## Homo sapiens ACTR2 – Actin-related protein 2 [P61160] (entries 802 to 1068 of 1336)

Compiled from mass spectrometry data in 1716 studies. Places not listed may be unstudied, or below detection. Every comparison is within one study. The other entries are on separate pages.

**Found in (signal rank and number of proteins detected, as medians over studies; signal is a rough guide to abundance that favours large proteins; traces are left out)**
* hepatocytes [no. 910 of 3500 (7 studies, 820 to 1200)]
* BPH1 cells [no. 610 of 1600 (1 study)]
* uterosacral ligament [no. 460 of 870 (1 study)]
* dental plaque (microbial community with Homo sapiens) [no. 770 of 2500 (1 study)]
* white matter [no. 700 of 2000 (6 studies, 280 to 860)]
* SW1710 cells [no. 800 of 2500 (1 study)]
* right atrial appendage [no. 1000 of 3900 (1 study)]
* NLF cells [no. 950 of 3600 (1 study)]
* HSC-6 cells [no. 900 of 3200 (1 study)]
* UM-UC-3 cells [no. 1000 of 4100 (2 studies, 960 to 1100)]
* N/TERT-1 keratinocytes [no. 1300 of 6900 (1 study)]
* alveolar type 2 epithelial cells [no. 820 of 2600 (1 study)]
* visceral adipose tissue [no. 760 of 2300 (3 studies, 640 to 900)]
* interventricular septum [no. 1200 of 5400 (1 study)]
* skin dermal-epidermal junction [no. 490 of 920 (1 study)]
* blood serum [no. 590 of 1300 (1 study)]
* LNCaP-abl cells [no. 710 of 1900 (1 study)]
* C-33 A cells [no. 610 of 1400 (1 study)]
* epiretinal membrane [no. 560 of 1200 (1 study)]
* SF188 cells [no. 870 of 2800 (1 study)]
* prostate tumor xenograft [no. 640 of 1500 (1 study)]
* OSU-CLL cells [no. 480 of 840 (1 study)]
* right atrium [no. 1200 of 5200 (2 studies)]
* sperm [no. 940 of 3200 (8 studies, middle half 580 to 1200)]
* cortex-derived Silk-Ovarioids [no. 400 of 580 (1 study)]
* inner annulus fibrosus [no. 520 of 970 (1 study)]
* skeletal muscle fibers [no. 800 of 2300 (4 studies, 470 to 1100)]
* T-ALL cells [no. 1200 of 4800 (2 studies, 1100 to 1200)]
* liver microtissues [no. 610 of 1300 (1 study)]
* EBC-1 cells [no. 1200 of 5000 (2 studies, 490 to 1900)]
* medulla oblongata [no. 920 of 2900 (1 study)]
* MCF7-TR cells [no. 610 of 1300 (1 study)]
* cerebellar cortex [no. 660 of 1500 (1 study)]
* iris [no. 900 of 2800 (1 study)]
* thyroid [no. 760 of 1900 (3 studies, 630 to 990)]
* HepaRG cells [no. 810 of 2200 (3 studies, 760 to 830)]
* follicular fluid [no. 540 of 980 (1 study)]
* SEM cells [no. 1600 of 8100 (1 study)]
* BT12 cells [no. 850 of 2400 (1 study)]
* tubulointerstitium [no. 630 of 1300 (1 study)]
* BeWo b30 cells [no. 1100 of 4000 (1 study)]
* iPS cells [no. 1100 of 3800 (4 studies, 670 to 1200)]
* appendix [no. 800 of 2000 (1 study)]
* left atrial appendage [no. 830 of 2200 (1 study)]
* myocardium [no. 950 of 2800 (1 study)]
* left ventricle myocardium [no. 940 of 2700 (2 studies, 880 to 1000)]
* SCC-25 cells [no. 1000 of 3300 (1 study)]
* amniotic fluid cells [no. 760 of 1800 (3 studies, 280 to 950)]
* skull [no. 1200 of 4200 (2 studies, 470 to 1900)]
* small intestine epithelium [no. 550 of 890 (1 study)]
* SU.86.86 cells [no. 1600 of 7900 (1 study)]
* TT cells [no. 1700 of 8100 (1 study)]
* HCT-15 cells [no. 1400 of 5900 (2 studies, 450 to 2400)]
* OV231 cells [no. 1600 of 7200 (1 study)]
* HEK293T cells (Homo sapiens with Human immunodeficiency virus 2) [no. 540 of 810 (1 study)]
* SiHa cells [no. 730 of 1400 (1 study)]
* blood plasma [no. 620 of 1000 (3 studies, 610 to 690)]
* 3D intestinal model (Homo sapiens with Entamoeba histolytica) [no. 690 of 1200 (1 study)]
* RD cells (Homo sapiens with Enterovirus A71) [no. 1000 of 2600 (1 study)]
* VL-17A cells [no. 1600 of 6100 (1 study)]
* NBL-S cells [no. 1200 of 3900 (1 study)]
* adrenal medulla [no. 1000 of 2400 (1 study)]
* LNCaP AI cells [no. 1700 of 6700 (1 study)]
* RC-K8 cells [no. 1800 of 7800 (1 study)]
* metastatic tumor [no. 950 of 2100 (1 study)]
* intracellular in epithelial cells (Pseudomonas aeruginosa with Homo sapiens) [no. 1400 of 4200 (1 study)]
* lung microvascular endothelial cells [no. 1400 of 4600 (1 study)]
* gingival epithelial cells [no. 700 of 1100 (1 study)]
* KYSE-270 cells [no. 1900 of 8300 (1 study)]
* soleus muscle [no. 1300 of 3600 (1 study)]
* muscle-tendon tissue [no. 1200 of 3000 (1 study)]
* SNU-475 cells [no. 690 of 1000 (1 study)]
* H1944 cells [no. 1100 of 2700 (1 study)]
* stem cell-derived cerebral organoids [no. 1600 of 5600 (1 study)]
* skeletal muscle [no. 1000 of 2300 (14 studies, middle half 850 to 1400)]
* lung airway cells [no. 830 of 1500 (1 study)]
* SU-DIPGXIII cells [no. 1100 of 2600 (1 study)]
* 3D intestinal model [no. 710 of 1100 (1 study)]
* type 2 skeletal muscle fibers [no. 950 of 1900 (1 study)]
* type 1 skeletal muscle fibers [no. 950 of 1900 (1 study)]
* stem cell-derived islets [no. 1500 of 4700 (1 study)]
* ChiPS4 cells [no. 1400 of 3900 (1 study)]
* CHME3 cells [no. 1400 of 3800 (1 study)]
* pancreatic ductal adenocarcinoma cells [no. 840 of 1400 (1 study)]
* COR-L24 cells [no. 2100 of 8500 (1 study)]
* HD-MB03 cells [no. 1500 of 4300 (2 studies, 1200 to 1700)]
* testis [no. 1400 of 3900 (2 studies, 770 to 2000)]
* SUIT-2.028 cells [no. 950 of 1700 (1 study)]
* iPSC-derived neural stem cells (Homo sapiens with Dengue virus) [no. 880 of 1500 (1 study)]
* D283 Med cells [no. 2200 of 9600 (1 study)]
* iPSC-derived neural stem cells [no. 890 of 1500 (1 study)]
* reticulocytes [no. 790 of 1200 (1 study)]
* VM-Cub-1 cells [no. 1200 of 2400 (1 study)]
* CHP-212 cells [no. 1100 of 1900 (1 study)]
* iPSC-derived neural stem cells (Homo sapiens with Zika virus) [no. 970 of 1500 (1 study)]
* urine [no. 1200 of 2200 (5 studies, 380 to 1600)]
* bone marrow reticulocytes [no. 1100 of 1700 (1 study)]
* kidney tubules [no. 1800 of 5000 (1 study)]
* HBLAK cells [no. 1300 of 2400 (1 study)]
* right ventricle myocardium [no. 1400 of 2600 (1 study)]
* 1411H cells [no. 1200 of 2100 (1 study)]
* epithelial cells [no. 1600 of 2900 (1 study)]
* Mast97 cells [no. 3000 of 8700 (1 study)]
* MAST109 cells [no. 3100 of 8700 (1 study)]
* KCNR cells [no. 3100 of 8700 (1 study)]

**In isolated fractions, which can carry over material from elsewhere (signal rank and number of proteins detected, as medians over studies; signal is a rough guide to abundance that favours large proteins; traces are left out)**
* bone marrow, extracellular vesicles [no. 20 of 950 (1 study)]
* foreskin fibroblasts, nucleus [no. 110 of 4500 (1 study)]
* platelets, extracellular vesicles [no. 61 of 810 (1 study)]
* MHCCLM3 cells, extracellular vesicles [no. 84 of 1500 (1 study)]
* PLB-985 cells, extracellular vesicles [no. 86 of 1500 (1 study)]
* PLB-985 cells, extracellular vesicles (Homo sapiens with Aspergillus fumigatus) [no. 87 of 1500 (1 study)]
* MHCC97L cells, extracellular vesicles [no. 86 of 1500 (1 study)]
* primary NK cells, extracellular vesicles [no. 100 of 1700 (1 study)]
* bone marrow mesenchymal stromal cells, culture medium [no. 110 of 1900 (1 study)]
* CD4+ T cells, extracellular vesicles [no. 80 of 1000 (1 study)]
* HUVEC, culture medium [no. 140 of 3100 (1 study)]
* neutrophils, cytosol [no. 82 of 980 (2 studies, 76 to 88)]
* BEAS-2B cells, nucleus [no. 160 of 3600 (1 study)]
* lung, soluble fraction [no. 130 of 2300 (1 study)]
* ASC52telo cells, extracellular vesicles [no. 170 of 3700 (1 study)]
* stem cells from human exfoliated deciduous teeth, culture medium [no. 130 of 2100 (1 study)]
* neutrophils, neutrophil extracellular traps [no. 74 of 640 (1 study)]
* cancer-associated myofibroblasts, culture medium [no. 95 of 1000 (1 study)]
* SW480 cells, culture medium [no. 210 of 5100 (1 study)]
* THP-1 cells, culture medium [no. 140 of 2000 (1 study)]
* A549 cells, early endosomes (Homo sapiens with Influenza A virus) [no. 270 of 7400 (1 study)]
* fibroblasts, mitochondria-enriched membranes [no. 180 of 3100 (1 study)]
* foreskin fibroblasts, cytoplasm [no. 260 of 5900 (1 study)]
* IMR-90 cells, insoluble fraction [no. 290 of 7300 (1 study)]
* engineered vascular tissue, soluble extract [no. 320 of 8100 (1 study)]
* HBEC34-KT cells, culture medium [no. 250 of 5000 (1 study)]
* HL-60 cells, nucleus [no. 160 of 1900 (1 study)]
* OE21 cells, culture medium [no. 130 of 1200 (1 study)]
* keratinocytes, integrin adhesion complexes [no. 140 of 1500 (1 study)]
* LS1034 cells, culture medium [no. 290 of 5700 (1 study)]
* regulatory T cells, extracellular vesicles [no. 110 of 840 (1 study)]
* MCF10A cells, extracellular vesicles [no. 140 of 1300 (2 studies, 120 to 160)]
* activated naive B cells, cytoplasm [no. 93 of 560 (1 study)]
* dental pulp stem cells, culture medium [no. 200 of 2300 (1 study)]
* T cells, extracellular vesicles [no. 96 of 560 (1 study)]
* CD8+ T cells, extracellular vesicles [no. 100 of 580 (1 study)]
* MOLM-14 cells, extracellular vesicles [no. 220 of 2800 (1 study)]
* angular gyrus, Sarkosyl-soluble fraction [no. 270 of 4000 (1 study)]
* gastric mucus, mucus [no. 130 of 970 (1 study)]
* U937 cells, culture medium [no. 200 of 2100 (1 study)]
* THP-1 macrophages, culture medium [no. 150 of 1200 (3 studies, 140 to 260)]
* MDA-MB-231 cells, cytosol [no. 280 of 4200 (1 study)]
* trophectoderm stem cells, extracellular vesicles [no. 210 of 2300 (1 study)]
* metastatic melanoma tissue, extracellular vesicles [no. 340 of 6000 (1 study)]
* MT-2 cells, culture medium (Homo sapiens with human T-lymphotropic virus 1) [no. 130 of 830 (1 study)]
* MIA PaCa-2 cells, soluble fraction [no. 200 of 2000 (1 study)]
* blood plasma, extracellular vesicles [no. 200 of 2000 (4 studies, 10 to 260)]
* natural killer cells, extracellular vesicles [no. 120 of 700 (1 study)]
* monocyte-derived macrophages, culture medium [no. 140 of 930 (1 study)]
* saliva, extracellular vesicles [no. 160 of 1100 (1 study)]
* myotubes, culture medium [no. 230 of 2500 (1 study)]
* coronary artery endothelial cells, nucleus [no. 160 of 1200 (1 study)]
* activated naive B cells, organelles [no. 110 of 470 (1 study)]
* appendix, lysosome-enriched fraction [no. 230 of 2100 (1 study)]
* platelets, secretome [no. 220 of 1900 (1 study)]
* fibroblasts, cytosol [no. 390 of 6100 (1 study)]
* prefrontal cortex, small extracellular vesicles [no. 110 of 510 (1 study)]
* HEK293T cells, gel filtration complex fractions [no. 200 of 1500 (1 study)]
* HIPEC cells, extracellular vesicles [no. 240 of 2200 (1 study)]
* circulating angiogenic cells, culture medium [no. 170 of 1100 (1 study)]
* HEK293F cells, cytoplasm [no. 380 of 5700 (1 study)]
* engineered vascular tissue, ECM-enriched extract (guanidine) [no. 450 of 7800 (1 study)]
* fetal cortex cerebroids, insoluble extracellular matrix fraction [no. 250 of 2500 (1 study)]
* RPE-1 cells, cell-derived extracellular matrix [no. 180 of 1200 (1 study)]
* fibroblasts, cytosol (Homo sapiens with Murine respirovirus) [no. 400 of 5900 (1 study)]
* MIHA cells, extracellular vesicles [no. 220 of 1800 (1 study)]
* blood plasma, depleted of abundant proteins [no. 280 of 3000 (3 studies, 180 to 540)]
* DiFi cells, extracellular nanoparticles [no. 190 of 1300 (1 study)]
* HUVEC, extracellular matrix deposit [no. 220 of 1700 (1 study)]
* A549 cells, late endosomes (Homo sapiens with Influenza A virus) [no. 450 of 7200 (1 study)]
* HIPEC cells, extracellular vesicles (Homo sapiens with Human betaherpesvirus 5) [no. 250 of 2300 (1 study)]
* 3D bone model, culture medium [no. 250 of 2300 (1 study)]
* HEK293F cells, cytosol [no. 290 of 2900 (1 study)]
* MCF7 cells, cytosol [no. 160 of 810 (1 study)]
* RT4 cells, amyloid fraction [no. 200 of 1300 (1 study)]
* SW480 cells, extracellular vesicles [no. 220 of 1600 (2 studies, 69 to 380)]
* HEK293F cells, sucrose cushion pellet [no. 250 of 2000 (1 study)]
* IMR-90 cells, soluble fraction [no. 480 of 7100 (1 study)]
* iPSC-derived astrocytes, culture medium [no. 320 of 3100 (1 study)]
* BEAS-2B cells, cytoplasm [no. 350 of 3800 (1 study)]
* Jurkat cells, extracellular vesicles [no. 320 of 3100 (2 studies, 310 to 320)]
* pancreatic stellate cells, culture medium [no. 260 of 2100 (1 study)]
* ARPE-19 cells, early endosomes [no. 290 of 2600 (1 study)]
* cancer-associated fibroblasts, culture medium [no. 370 of 4100 (1 study)]
* KE-37 cells, centrosomes [no. 320 of 3000 (1 study)]
* hemodialysis filter membrane eluate, eluate [no. 190 of 1000 (1 study)]
* blood serum, depleted of abundant proteins [no. 210 of 1200 (1 study)]
* SK-OV-3 cells, extracellular vesicles [no. 210 of 1200 (1 study)]
* NBL-S cells, plasma membrane [no. 420 of 4800 (1 study)]
* HT-29 cells, extracellular vesicles [no. 300 of 2300 (1 study)]
* virions (Zaire ebolavirus with Homo sapiens) [no. 360 of 3300 (1 study)]
* fibroblasts, culture medium [no. 260 of 1700 (1 study)]
* brain microvascular endothelial cells, culture medium [no. 260 of 1700 (1 study)]
* PANC-1 cells, extracellular vesicles [no. 310 of 2500 (1 study)]
* DOK cells, migrasomes [no. 300 of 2300 (1 study)]
* breast adipose tissue, extracellular vesicles [no. 300 of 2300 (1 study)]
* AGS cells, extracellular vesicles (Homo sapiens with Helicobacter pylori) [no. 250 of 1600 (1 study)]
* Huh7 cells, cytoplasm [no. 480 of 5700 (1 study)]
* NLF cells, plasma membrane [no. 430 of 4300 (1 study)]
* COLO 205 cells, extracellular vesicles [no. 300 of 2100 (1 study)]
* pancreatic cancer cell lines, culture medium [no. 430 of 4100 (1 study)]
* HUVEC, extracellular vesicles (Homo sapiens with Zika virus) [no. 170 of 660 (1 study)]
* iPSC-derived astrocytes, extracellular vesicles [no. 400 of 3600 (1 study)]
* HEK293T cells, lysosomes [no. 350 of 2700 (1 study)]
* lung cancer cell lines, culture medium [no. 430 of 4100 (1 study)]
* colorectal cancer cell lines, culture medium [no. 430 of 4100 (1 study)]
* spinal microtissues, culture medium [no. 200 of 830 (1 study)]
* MRC-5 cells, membranes [no. 210 of 870 (1 study)]
* vascular smooth muscle cells, extracellular vesicles [no. 440 of 3900 (1 study)]
* MCF-7 cells, extracellular vesicles [no. 330 of 2100 (3 studies, 290 to 410)]
* Huh7 cells, polysomes [no. 240 of 1100 (1 study)]
* virions (Human betaherpesvirus 5 with Homo sapiens) [no. 350 of 2300 (2 studies, 330 to 370)]
* H1650 cells, culture medium [no. 200 of 730 (1 study)]
* fetal cortex cerebroids, cellular CHAPS-soluble fraction [no. 380 of 2700 (1 study)]
* HEK293F cells, nucleus [no. 530 of 5100 (1 study)]
* H1703 cells, culture medium [no. 240 of 1100 (1 study)]
* MDA-MB-231 cells, culture medium [no. 400 of 2800 (2 studies, 360 to 430)]
* RKO cells, culture medium [no. 350 of 2200 (1 study)]
* HEK293 cells, soluble fraction [no. 500 of 4300 (1 study)]
* iPSC-derived astrocytes, extracellular vesicles (Homo sapiens with JC polyomavirus) [no. 460 of 3600 (1 study)]
* bronchoalveolar lavage fluid, depleted of abundant proteins [no. 310 of 1700 (1 study)]
* mesenchymal stromal cells, extracellular vesicles [no. 360 of 2200 (1 study)]
* cerebral cortex, microvessels [no. 610 of 6100 (1 study)]
* T24 cells, extracellular matrix [no. 230 of 880 (1 study)]
* U2OS cells, chromatin [no. 470 of 3600 (2 studies, 260 to 680)]
* iPSC-derived cardiac fibroblast matrix, decellularized extracellular matrix [no. 600 of 5700 (1 study)]
* placental mesenchymal stromal cells, extracellular vesicles [no. 230 of 880 (1 study)]
* BxPC-3 cells, extracellular vesicles (Homo sapiens with Rattus norvegicus) [no. 250 of 960 (1 study)]
* LNCaP cells, extracellular vesicles [no. 490 of 3800 (1 study)]
* PC-3 cells, extracellular vesicles [no. 480 of 3600 (1 study)]
* C91/PL cells, virions (Homo sapiens with Human T-lymphotropic virus 1) [no. 370 of 2100 (1 study)]
* MIA PaCa-2 cells, membranes [no. 380 of 2300 (1 study)]
* PANC-1 cells, culture medium [no. 380 of 2200 (2 studies, 350 to 410)]
* HT-1197 cells, amyloid fraction [no. 310 of 1500 (1 study)]
* MDA-MB-231 cells, extracellular vesicles [no. 360 of 2000 (4 studies, 220 to 500)]
* glioblastoma cells, culture medium [no. 390 of 2300 (2 studies, 340 to 450)]
* aorta, anion exchange late peak [no. 280 of 1200 (1 study)]
* Caco-2 cells, extracellular vesicles [no. 340 of 1700 (1 study)]
* pancreatic ductal adenocarcinoma cells, secretome [no. 460 of 3100 (1 study)]
* endometrial tumor, extracellular vesicles [no. 250 of 900 (1 study)]
* MEG-01 cells, secretome [no. 410 of 2300 (1 study)]
* HL-60 cells, SMA-resistant membranes [no. 320 of 1400 (1 study)]
* amniotic fluid, extracellular vesicles [no. 500 of 3400 (3 studies, 370 to 540)]
* MDA-MB-468 cells, culture medium [no. 420 of 2400 (1 study)]
* REH cells, nucleus [no. 320 of 1400 (1 study)]
* ascites, extracellular vesicles [no. 460 of 2900 (1 study)]
* umbilical vein endothelial cells, mitochondria [no. 460 of 2900 (1 study)]
* KG-1a cells, SMA-resistant membranes [no. 440 of 2700 (1 study)]
* HT-29 cells, culture medium [no. 400 of 2200 (1 study)]
* AsPC-1 cells, culture medium [no. 320 of 1300 (1 study)]
* aorta, whole extract [no. 300 of 1200 (1 study)]
* AGS cells, extracellular vesicles [no. 330 of 1400 (1 study)]
* iPSC-derived cortical neurons, insoluble fraction [no. 500 of 3200 (1 study)]
* U2OS cells, mitochondrial membranes [no. 530 of 3600 (1 study)]
* U2OS cells, microtubule-enriched residue [no. 470 of 2800 (1 study)]
* BLaER1 cells, chromatin [no. 610 of 4800 (1 study)]
* JEG-3 cells, extracellular vesicles (Homo sapiens with Zika virus) [no. 360 of 1600 (1 study)]
* frontal cortex, high-speed pellet [no. 290 of 1100 (1 study)]
* NB-EBC1 cells, plasma membrane [no. 630 of 5000 (1 study)]
* breast fibroblasts, extracellular vesicles [no. 300 of 1100 (1 study)]
* SK-BR-3 cells, membranes [no. 450 of 2500 (1 study)]
* prefrontal cortex, large extracellular vesicles [no. 300 of 1100 (1 study)]